## Mesocricetus auratus Chitinase domain-containing protein 1 (Chid1)

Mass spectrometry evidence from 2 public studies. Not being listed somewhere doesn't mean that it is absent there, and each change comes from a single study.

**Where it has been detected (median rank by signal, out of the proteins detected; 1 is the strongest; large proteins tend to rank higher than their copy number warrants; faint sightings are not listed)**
- BHK-21 cells	rank 2000 of 7000 (1 study)
- inferior colliculus	rank 2300 of 5000 (1 study)

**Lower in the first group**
- 4 °C cold exposure vs 37 °C — hamster BHK-21 fibroblast cells — 1.5-fold (n=4)